Arabidopsis thaliana AT3G62550 (Adenine nucleotide alpha hydrolases-like superfamily protein)

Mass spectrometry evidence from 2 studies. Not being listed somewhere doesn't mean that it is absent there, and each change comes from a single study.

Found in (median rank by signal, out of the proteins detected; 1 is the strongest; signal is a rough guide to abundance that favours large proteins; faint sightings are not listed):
whole plant [#2900 of 10000 (1 study)]

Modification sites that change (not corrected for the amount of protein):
K5 ubiquitination (K-ε-GG) (AT3G62550): 10-day-old Arabidopsis thaliana seedlings; dexamethasone (10 µM, 6 h, VND7 induction) vs mock, in VND7-VP16-GR line: 3.1× lower (n=4)
K5 ubiquitination (K-ε-GG) (AT3G62550): 10-day-old Arabidopsis thaliana seedlings; dexamethasone (10 µM, 6 h) vs mock, in seiv9 mutant: 2.4× lower (n=4)